== I79_010043 – Leucyl-tRNA synthetase, cytoplasmic in Cricetulus griseus ==

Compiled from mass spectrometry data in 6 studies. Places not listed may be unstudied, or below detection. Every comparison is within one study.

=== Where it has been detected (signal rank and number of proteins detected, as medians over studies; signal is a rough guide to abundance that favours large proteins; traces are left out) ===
  CHO-K1 cells	no. 430 of 3700 (4 studies, 310 to 710)
  CHO-K1GS cells	no. 1100 of 4700 (1 study)
  V79 cells	no. 1300 of 2200 (1 study)

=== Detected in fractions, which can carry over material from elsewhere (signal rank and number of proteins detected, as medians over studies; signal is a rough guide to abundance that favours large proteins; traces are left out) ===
  CHO cells, subcellular fractions pooled	no. 1100 of 4600 (1 study)